== Pdp1 [Pyruvate dehydrogenase [acetyl-transferring]]-phosphatase 1, mitochondrial in Mus musculus ==

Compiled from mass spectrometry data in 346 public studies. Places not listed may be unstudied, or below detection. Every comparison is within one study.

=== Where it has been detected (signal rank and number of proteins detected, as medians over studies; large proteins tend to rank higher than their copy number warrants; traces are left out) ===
• orthotopic ovarian tumor — rank 290 of 930 (1 study)
• tibialis anterior muscle — rank 440 of 2000 (3 studies, 290 to 800)
• gastrocnemius muscle — rank 600 of 3400 (5 studies, 360 to 910)
• extensor digitorum longus muscle — rank 620 of 3400 (2 studies, 610 to 640)
• soleus muscle — rank 710 of 4200 (7 studies, 460 to 810)
• rectus femoris muscle — rank 620 of 2700 (1 study)
• thalamus — rank 1200 of 8800 (1 study)
• skeletal muscle fibers — rank 580 of 1800 (1 study)
• muscle-tendon junction — rank 920 of 3400 (1 study)
• nucleus accumbens — rank 1200 of 5400 (1 study)
• triceps brachii muscle — rank 740 of 2000 (1 study)
• diaphragm — rank 1300 of 6100 (1 study)
• heart left ventricle — rank 1100 of 4600 (4 studies, 730 to 1400)
• skeletal muscle — rank 960 of 3300 (15 studies, middle half 800 to 1100)
• quadriceps muscle — rank 950 of 3100 (3 studies, 790 to 1000)
• left ventricle — rank 1200 of 4700 (6 studies, 980 to 1700)
• muscle — rank 1000 of 3500 (2 studies)
• right ventricle — rank 1200 of 4800 (4 studies, 1100 to 1400)
• cardiomyocytes — rank 780 of 1800 (3 studies, 770 to 1200)
• flexor digitorum brevis muscle — rank 790 of 1700 (1 study)
• heart — rank 1200 of 4000 (26 studies, middle half 1000 to 1500)
• tendon — rank 1200 of 3600 (1 study)
• naive CD4+ T cells — rank 1300 of 4500 (1 study)
• hippocampal neurons — rank 1900 of 7300 (2 studies, 1800 to 2000)
• fibroblasts — rank 2000 of 7900 (1 study)
• sperm — rank 1500 of 4200 (3 studies, 1300 to 2400)
• heart infarct border zone — rank 1300 of 2900 (1 study)
• dentate gyrus — rank 1600 of 4700 (1 study)
• Th17 cells — rank 1800 of 6000 (1 study)
• left atrium — rank 1800 of 5300 (2 studies, 1300 to 2200)
• right atrium — rank 1800 of 5500 (2 studies, 1500 to 2100)
• primary myoblasts — rank 1900 of 6000 (1 study)
• mini-oocytes — rank 2000 of 6000 (1 study)
• ovary — rank 2200 of 6900 (2 studies, 1500 to 2900)
• prefrontal cortex — rank 2100 of 6200 (3 studies, 1800 to 2700)
• C2C12 myotubes — rank 1600 of 3600 (3 studies, 1500 to 2200)
• small intestine — rank 2100 of 6000 (2 studies, 1200 to 3000)
• thoracic aorta — rank 2400 of 7900 (1 study)
• full-grown oocytes — rank 1700 of 3800 (2 studies, 1600 to 1800)
• cerebral cortex — rank 2100 of 5600 (12 studies, middle half 2000 to 3000)
• cortex — rank 1800 of 4200 (1 study)
• oocytes and preimplantation embryos — rank 1400 of 2600 (1 study)
• large intestine — rank 2400 of 7300 (1 study)
• cerebellum — rank 2300 of 6600 (5 studies, 1300 to 3400)
• brain — rank 2200 of 5600 (35 studies, middle half 1600 to 2500)
• striatum — rank 2200 of 5700 (7 studies, 1500 to 2700)
• astrocytes — rank 2400 of 6800 (2 studies, 960 to 3900)
• ML-1 cells — rank 2500 of 7000 (1 study)
• primary neurons — rank 2900 of 9200 (1 study)
• podocytes — rank 2600 of 7400 (1 study)
• frontal cortex — rank 2200 of 5400 (2 studies, 1900 to 2600)
• bone marrow inflammatory monocytes — rank 2500 of 6700 (1 study)
• liver-recruited macrophages — rank 2100 of 4600 (1 study)
• natural killer cells — rank 2100 of 4600 (1 study)
• kidney tubules — rank 2500 of 6600 (1 study)
• RAW264.7 cells — rank 1700 of 2800 (1 study)
• hippocampal graft (Homo sapiens with Mus musculus) — rank 2800 of 7600 (1 study)
• hypothalamus — rank 2600 of 6300 (5 studies, 1900 to 4400)
• MIN6 cells — rank 3000 of 8300 (1 study)
• spermatocytes — rank 2700 of 7000 (1 study)
• midbrain — rank 2300 of 5100 (1 study)
• forebrain — rank 2800 of 7600 (1 study)
• oocytes — rank 2200 of 4700 (2 studies, 2200 to 2300)
• glomeruli — rank 3200 of 9700 (1 study)
• cortical neurons — rank 2600 of 6000 (5 studies, 2300 to 3200)
• nucleus pulposus — rank 2200 of 4300 (1 study)
• kidney glomerulus — rank 3100 of 8800 (1 study)
• hippocampus — rank 2400 of 4900 (27 studies, middle half 1900 to 2600)
• calvarial osteoblasts — rank 2400 of 4800 (1 study)
• colon epithelial cells — rank 2800 of 6800 (3 studies, 2600 to 2900)
• pericytes — rank 2400 of 5000 (1 study)
• corpus callosum — rank 2500 of 5100 (2 studies, 2100 to 2900)
• aortic root — rank 1700 of 2400 (1 study)
• gonadal adipose tissue — rank 2800 of 6400 (1 study)
• aorta — rank 2400 of 4600 (2 studies, 2200 to 2500)
• Purkinje cells — rank 1800 of 2600 (1 study)
• testis — rank 2900 of 6600 (6 studies, 1400 to 3400)
• lung — rank 2900 of 6600 (11 studies, middle half 2700 to 3800)
• spermatogonia — rank 3100 of 7300 (1 study)
• submandibular gland — rank 2300 of 3900 (1 study)
• brain endothelial cells — rank 2800 of 5800 (2 studies, 2600 to 2900)
• MII oocytes — rank 2700 of 5200 (2 studies, 2100 to 3200)
• late 2-cell embryo — rank 2700 of 5200 (2 studies, 2200 to 3100)
• late 1-cell embryo — rank 2700 of 5200 (2 studies, 2200 to 3200)
• cortical neurons (Mus musculus with West Nile virus) — rank 2600 of 4800 (1 study)
• bone marrow-derived macrophages — rank 2800 of 5600 (6 studies, 2100 to 3400)
• paw skin — rank 3200 of 6900 (2 studies, 3000 to 3400)
• spinal cord — rank 2300 of 3500 (3 studies, 2100 to 2400)
• cortico-hippocampal neurons — rank 2400 of 3800 (1 study)
• dorsal root ganglion — rank 3500 of 7900 (3 studies, 2100 to 3800)
• mesangial cells — rank 2300 of 3500 (1 study)
• mixed forebrain culture — rank 2300 of 3300 (1 study)
• muscle stem cells — rank 3000 of 5900 (2 studies, 1900 to 4200)
• Y1 cells — rank 2300 of 3400 (1 study)
• cultured hippocampal neurons — rank 2700 of 4400 (1 study)
• sciatic nerve — rank 3400 of 7000 (3 studies, 3200 to 3800)
• sublingual gland — rank 2500 of 3900 (1 study)
• forebrain excitatory neurons — rank 2800 of 4700 (1 study)
• adipose tissue — rank 3300 of 6500 (1 study)
• brown adipose tissue — rank 3200 of 6000 (5 studies, 2400 to 4600)
• CD4+ T cells — rank 3400 of 7100 (4 studies, 2700 to 3600)
• circle of Willis — rank 2600 of 4000 (1 study)
• GT1-7 cells — rank 2700 of 4200 (1 study)
• subcutaneous white adipose tissue — rank 3300 of 6100 (3 studies, 2700 to 4500)
• B cells — rank 3500 of 6800 (2 studies, 3400 to 3600)
• colon epithelium (Mus musculus with Citrobacter rodentium) — rank 3400 of 6300 (1 study)
• bone marrow — rank 3400 of 6200 (3 studies, 1400 to 5800)
• spinal cord macrophages — rank 4000 of 8400 (1 study)
• subcutaneous adipose tissue — rank 4100 of 8700 (1 study)
• naive CD8+ T cells — rank 2900 of 4300 (1 study)
• T cells — rank 2800 of 4000 (1 study)
• epididymal white adipose tissue — rank 3600 of 6700 (2 studies, 2900 to 4300)
• distal colon — rank 3400 of 6000 (1 study)
• kidney — rank 3400 of 5900 (14 studies, middle half 3100 to 4500)
• CD8+ T cells — rank 3700 of 6800 (4 studies, 3100 to 4400)
• activated B cells — rank 4000 of 7800 (2 studies, 3200 to 4700)
• stomach — rank 4000 of 7700 (3 studies, 2500 to 4300)
• spleen B cells — rank 3500 of 5900 (2 studies, 3300 to 3600)
• spleen — rank 4100 of 8300 (5 studies, 2700 to 6200)
• activated CD4+ T cells — rank 3000 of 4400 (1 study)
• hematopoietic progenitor cells — rank 3700 of 6600 (1 study)
• LLC cells — rank 3400 of 5500 (1 study)
• retina — rank 3700 of 6500 (2 studies, 3200 to 4300)
• proximal colon — rank 3600 of 5900 (1 study)
• NIH-3T3 cells — rank 3500 of 5700 (5 studies, 2800 to 4400)
• embryonic fibroblasts — rank 3900 of 6900 (10 studies, middle half 2900 to 4200)
• visceral adipose tissue — rank 4400 of 8700 (1 study)
• cortical astrocytes — rank 3900 of 6500 (1 study)
• round spermatids — rank 3800 of 6100 (2 studies, 3600 to 4000)
• immortalized bone marrow-derived macrophages — rank 3400 of 5100 (1 study)
• Ba/F3 cells — rank 3400 of 4900 (1 study)
• embryonic cerebral cortex — rank 3800 of 6200 (2 studies, 3600 to 4100)
• gonadal white adipocytes — rank 4300 of 7600 (1 study)
• liver — rank 4200 of 7200 (6 studies, 2200 to 5100)
• preosteoclasts — rank 3700 of 5600 (1 study)
• Neuro-2a cells — rank 4300 of 7200 (2 studies, 3800 to 4700)
• colon — rank 4400 of 7500 (5 studies, 1900 to 5700)
• splenic red pulp macrophages — rank 4100 of 6400 (1 study)
• intestinal epithelial cells — rank 4400 of 7300 (1 study)
• glomerulus — rank 4400 of 7400 (2 studies, 3800 to 5000)
• thymus — rank 4700 of 7900 (2 studies, 4500 to 4900)
• ileum — rank 4100 of 6100 (1 study)
• microglia — rank 4900 of 8500 (2 studies, 4500 to 5400)
• C2C12 cells — rank 4600 of 7200 (1 study)
• NSC-34 cells — rank 4400 of 6300 (1 study)
• cytotoxic T cells — rank 4500 of 6600 (1 study)
• pancreatic islets — rank 5100 of 8500 (2 studies, 5000 to 5300)
• lung fibroblasts — rank 4700 of 7100 (1 study)
• Th2 cells — rank 4800 of 7100 (1 study)
• embryo head — rank 4900 of 7400 (1 study)
• intestine — rank 5200 of 8000 (1 study)
• hepatoma cells — rank 5400 of 8600 (1 study)
• IMG microglial cells — rank 5200 of 7700 (2 studies, 5100 to 5300)
• BV-2 cells — rank 5500 of 8100 (1 study)
• blood progenitor cells — rank 5700 of 8300 (1 study)

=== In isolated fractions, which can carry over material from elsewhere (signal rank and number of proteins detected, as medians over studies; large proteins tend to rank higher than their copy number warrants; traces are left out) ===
• skeletal muscle, mitochondria — rank 160 of 800 (2 studies)
• gastrocnemius muscle, soluble fraction — rank 530 of 4300 (1 study)
• prefrontal cortex, synaptic membranes — rank 590 of 3100 (1 study)
• heart, mitochondria — rank 380 of 1300 (1 study)
• skeletal muscle, soluble fraction — rank 620 of 3100 (1 study)
• heart, membranes — rank 780 of 4900 (1 study)
• heart left ventricle, soluble fraction — rank 690 of 3800 (1 study)
• brain, mitochondria — rank 630 of 3100 (1 study)
• hippocampus, synaptic membranes — rank 630 of 2900 (1 study)
• brown adipose tissue, mitochondria — rank 780 of 4300 (1 study)
• cerebral cortex, synaptoneurosomes — rank 1600 of 8600 (1 study)
• bone marrow, membranes — rank 1700 of 8500 (1 study)
• small intestinal epithelial cells, membranes — rank 1500 of 6400 (1 study)
• cerebral cortex, synaptosomes — rank 2100 of 8100 (1 study)
• hippocampus, synaptosomes — rank 2200 of 8100 (1 study)
• striatum, synaptosomes — rank 2300 of 7800 (1 study)

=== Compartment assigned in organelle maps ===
• mitochondrion — cortical neurons, kidney, tibialis anterior muscle

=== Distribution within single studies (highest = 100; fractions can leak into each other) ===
• brain 100, kidney 57, liver 35
• lung 100, kidney 47, spleen 26, thymus 22
• late 1-cell embryo 100, MII oocytes 99, 4-cell embryo 92, late 2-cell embryo 91, down to blastocyst 31
• brain 100, kidney 49, liver 35
• skeletal muscle 100, heart 38, brain 28, large intestine 18, down to spleen 10
• dorsal spinal cord 100, sciatic nerve 49, paw skin 46, dorsal root ganglion 41
• fractions of 4T1 cells: blebbisomes 100, motile vesicles 16, 2800 g pellet 14, small extracellular vesicles 8, down to large extracellular vesicles 5

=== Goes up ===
• rapamycin vs no rapamycin, both with anti-IgM + anti-CD40 + IL-4 [primary B cells from mouse lymph nodes, activated in culture]: 2.5-fold (n=3)
• Ybx1 shRNA knockdown vs non-targeting shRNA [mouse Ba/F3 pro-B cells expressing JAK2 V617F]: 1.6-fold (n=4)
• 4 weeks vs 1 week of age [brain of C57BL/6J mice]: 2-fold (n=9)
• CD3/CD28 activation for 48 h vs non-stimulated, empty vector [primary CD4+ T cells from mice transduced with an empty vector]: 1.6-fold (n=4)
• Hpb infection (day 14) vs naive, in control mice [duodenum of adult MCPT5WT x ST2f/f littermate control mice]: 1.6-fold (n=4)
• CYLD-deficient vs wild-type, day 4 of reprogramming [mouse embryonic fibroblasts and early iPSC colonies during reprogramming with Yamanaka factors]: 1.6-fold (n=3)
• 4 weeks vs 1 week of age [kidney of C57BL/6J mice]: 1.7-fold (n=10)
• Pkd1nl/nl vs wild type [extracted fraction of kidneys from mice]: 6.8-fold (n=4)
• hepatocyte Tsc1 knockout with RagA GTP vs wild type [livers of adult female mice after 24 h fasting]: 1.7-fold (n=4)
• liver-specific Lonp1 knockout vs wild type [liver of mice]: quantified only in Lonp1 knockout (n=3)
• hepatocyte-specific Atg7 knockout vs control [cytoplasmic fraction of livers from 3-month-old C57BL/6 mice]: 5.2-fold
• hepatocyte Atg7 knockout with p62 S351A vs control [cytoplasmic fraction of livers from 3-month-old C57BL/6 mice]: 4.1-fold
• osmotic stress (sucrose 450 mosm/L, 24 h) vs control medium, both mock transfected [mouse embryonic fibroblast (MEF) cells]: 8.1-fold (n=5)
• zygotene vs leptotene spermatocytes [sorted male germ cells from mouse testis]: 1.9-fold (n=3)
• 4 weeks vs 1 week of age [spleen of C57BL/6J mice]: 1.6-fold (n=10)
• Mov10l1 conditional knockout vs littermate control [testes of adult mice]: 1.8-fold (n=5)

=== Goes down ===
• LPS + IL-4 stimulation vs naive [primary B cells from mouse lymph nodes, activated in culture]: 2.2-fold (n=3)
• activated vs naive [primary B cells from mouse lymph nodes]: 18-fold (n=3)
• LPS and IL-4 (24 h) vs naive [CD19+ B cells sorted from lymph nodes of adult C57BL/6 mice]: 18-fold (n=3)
• TLR9 ligand added vs none, in wild-type B cells stimulated with anti-IgM and anti-CD40 [splenic CD23+ B cells from mice, purified and stimulated in vitro]: 1.9-fold (n=4)
• TLR9 ligand added vs none, in Rock1 knockout B cells stimulated with anti-IgM and anti-CD40 [splenic CD23+ B cells from mice, purified and stimulated in vitro]: 1.8-fold (n=4)
• anti-CD40 (40 h) vs naive [B cells purified from lymph nodes of adult C57BL/6 mice]: 21-fold (n=3)
• anti-CD40 + IL-4 (40 h) vs naive [B cells purified from lymph nodes of adult C57BL/6 mice]: 37-fold (n=3)
• anti-IgM (40 h) vs naive [B cells purified from lymph nodes of adult C57BL/6 mice]: 47-fold (n=3)
• anti-IgM + anti-CD40 (40 h) vs naive [B cells purified from lymph nodes of adult C57BL/6 mice]: 68-fold (n=3); this study has 2 more such comparisons
• blastocyst vs full-grown oocyte [blastocysts from C57BL/6J female x PWK/PhJ male mice, cultured in vitro from 8-cell embryos vs full-grown oocytes of C57BL/6J female mice]: quantified only in Full-grown oocyte (n=2)
• Compound 27 Elovl1 inhibitor (5 days) vs vehicle [cytoplasmic fraction of bone marrow cells from INR leukemic mice co-cultured with bone marrow endothelial cells]: 1.6-fold (n=3)
• sorafenib vs DMSO [C2C12 mouse myotubes]: 2-fold (n=3)
• CD3/CD28 stimulation for 48 h vs not stimulated, Foxk1 knockout [CD8+ T cells from wild-type mice]: 1.6-fold (n=4)
• Usp30 knockout vs wild type, IL-2 maintained [in vitro activated cytotoxic T lymphocytes from mouse, maintained in IL-2]: 11-fold (n=4)
• Usp30 knockout vs wild type, both restimulated with anti-CD3 for 4.5 h [in vitro activated cytotoxic T lymphocytes from mouse, maintained in IL-2]: 5.5-fold (n=4)
• Usp30 knockout vs wild type, both restimulated with anti-CD3 for 4.5 h plus cycloheximide [in vitro activated cytotoxic T lymphocytes from mouse, maintained in IL-2]: 11-fold (n=4)
• Rbm20 R636Q knock-in vs wild type [NP-40 soluble fraction of left ventricles of 14-17 week old mice]: 1.4-fold (n=6)
• LPS (24 h) vs untreated, in wild type cells [immortalized adult-derived mouse microglial (IMG) cells]: 1.6-fold (n=3)
• LPS (24 h) vs untreated, in Kdm5b knockout cells [immortalized adult-derived mouse microglial (IMG) cells]: 1.6-fold (n=3)
• wild-type Citrobacter rodentium infection vs uninfected [intestinal epithelial cells isolated from the colon of mice]: 1.4-fold (n=2)
• differentiated enterocyte-like state (Wnt inhibition with IWP-2) vs crypt-like state (Wnt stimulation with CHIR99021) [mini-gut organoids grown from mouse Lgr5+ intestinal stem cells in Matrigel]: 1.8-fold (n=3)
• differentiated (Wnt inhibition, IWP-2) vs crypt-like (Wnt stimulation, CHIR99021) [mini-gut organoids grown in Matrigel from mouse Lgr5+ intestinal stem cells]: 1.8-fold (n=3)
• p62 T352A knock-in vs p62 wild type, both with hepatocyte Atg7 knockout [cytoplasmic fraction of livers from 3-month-old C57BL/6 mice]: 4.9-fold
• Neisseria OMVs (50 µg/mL, 24 h) vs PBS [mouse macrophages in culture]: 2.1-fold (n=3)
• Pkp2 conditional knockout vs control [right ventricle of mice]: 1.7-fold (n=5)
• high-fat diet, L-NAME and chronic hypoxia vs standard chow diet [right ventricle of adult mice]: 1.5-fold (n=4)
• hypergravity (3 g) vs normal gravity (1 g) [soleus muscle of adult male C57BL/6J mice]: 1.7-fold (n=5)

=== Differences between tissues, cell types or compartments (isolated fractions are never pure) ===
• isolated brain endothelial cells vs full brain tissue [Mus musculus]: 1.8-fold lower (n=4)
• cerebellum vs hippocampus, males [Mus musculus synaptic membranes]: 1.8-fold lower (n=4)
• dorsal spinal cord vs dorsal root ganglia [Mus musculus]: 2.4-fold higher (n=6)
• heart vs skeletal muscle mitochondria, fed [Mus musculus mitochondria]: 11-fold lower (n=5)
• kidney vs brain [Mus musculus]: 1.8-fold lower (n=2)
• kidney vs brain [Mus musculus]: 2.1-fold lower (n=2)
• kidney vs liver, ZT4 [Mus musculus nuclear extract]: 5.5-fold higher (n=3)
• kidney vs liver, ZT7 [Mus musculus nuclear extract]: 5.7-fold higher (n=3)
• kidney vs liver, ZT10 [Mus musculus nuclear extract]: 5-fold higher (n=3)
• liver vs brain [Mus musculus]: 2.9-fold lower (n=2)
• lung vs kidney [Mus musculus]: 1.8-fold higher (n=3)
• lung vs liver, ZT7 [Mus musculus nuclear extract]: 11-fold higher (n=3)
• lung vs liver, ZT10 [Mus musculus nuclear extract]: 7.9-fold higher (n=3)